Title: Cer 42:1

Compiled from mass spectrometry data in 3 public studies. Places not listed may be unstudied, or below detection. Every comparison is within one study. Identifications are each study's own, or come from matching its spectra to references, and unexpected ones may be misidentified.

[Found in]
* blood plasma (Homo sapiens) — 1 study
* Hep3B cells (Homo sapiens) — 1 study
* lung airways (Mus musculus) — 1 study

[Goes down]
* oleic acid (24 h) vs basal medium, in wild-type PNPLA3 cells, in human Hep3B cells expressing wild-type PNPLA3: 1.8× (n=12)
* oleic acid (24 h) vs basal medium, in PNPLA3(I148M) cells, in human Hep3B cells expressing PNPLA3(I148M): 1.7× (n=12)